# Aedes aegypti 5567242, Uncharacterized protein [Q17MT0]

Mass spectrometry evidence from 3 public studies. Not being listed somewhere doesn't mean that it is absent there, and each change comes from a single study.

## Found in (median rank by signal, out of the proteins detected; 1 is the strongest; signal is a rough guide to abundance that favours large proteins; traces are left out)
- testis (Aedes aegypti with Wolbachia pipientis); #800 of 2400 (1 study)
- larva; #590 of 860 (1 study)
- midgut; #1900 of 2900 (1 study)

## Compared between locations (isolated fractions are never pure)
- early embryo vs testis, in Aedes aegypti: quantified only in testis (n=3)